# Plasma metabolites of traditionally living Hadza hunter-gatherers in Tanzania (untargeted LC-MS, negative ion mode)

Blood plasma was collected from Hadza adults in northern Tanzania who follow a traditional hunter-gatherer way of life. Their diet comes largely from wild foods such as game, tubers, berries, baobab and honey. The samples belong to a wider survey of people from Ethiopia, Tanzania and Botswana with contrasting diets, aimed at linking blood metabolites to diet, genetics and cardiometabolic health. Negative ion mode favours acidic molecules such as free fatty acids and organic acids.

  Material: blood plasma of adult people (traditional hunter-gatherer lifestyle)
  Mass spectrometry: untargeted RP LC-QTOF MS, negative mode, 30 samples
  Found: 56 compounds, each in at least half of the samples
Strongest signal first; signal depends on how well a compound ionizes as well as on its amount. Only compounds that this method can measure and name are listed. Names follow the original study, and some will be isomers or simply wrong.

  Oleic acid
  Palmitic acid
  Stearic acid
  Linoleic acid
  4-Methyl-2-oxopentanoic acid
  Palmitoleic acid
  Arachidonic acid
  3-Methyl-2-oxopentanoic acid
  2-Hydroxy-3-methylbutyric acid
  Citric acid
  Uric acid
  Hippuric acid
  Isocitric acid
  Docosahexaenoic acid
  LPE 18:0
  Tryptophan
  Myristic acid
  Phenylalanine
  trans-Aconitic acid
  FA 20:1
  Heptadecanoic acid
  Hyodeoxycholic acid
  Malic acid
  Tyrosine
  Isoleucine
  Leucine
  3-(4-Hydroxyphenyl)lactic acid
  Succinic acid
  Phytanic acid
  2-Hydroxyisobutyric acid
  2-Hydroxybutyric acid
  Nervonic acid
  N-Acetylalanine
  Myristoleic acid
  Glutamine
  4-Pyridoxic acid
  Deoxycholic acid
  3-Hydroxy-3-methylglutaric acid
  Histidine
  Erucic acid
  Xanthine
  Glutaric acid
  Pantothenic acid
  Adipic acid
  Kynurenine
  Arachidic acid
  Citramalic acid
  PE 16:0_16:0
  Phenylpyruvic acid
  Thyroxine
  Biliverdin
  N-Acetylmethionine
  Behenic acid
  5-Hydroxyindoleacetic acid
  Glycolithocholic acid
  S-Adenosylhomocysteine

Free long-chain fatty acids lead the list, headed by a C18:1 species reported as oleic acid and followed by palmitic and stearic acids. This method cannot separate C18:1 positional isomers, so the oleic acid signal may include vaccenic acid. Further down are branched-chain keto acids from leucine and isoleucine breakdown, hippuric acid, which gut microbes make from dietary plant phenolics, and phytanic acid, which comes from ruminant fat.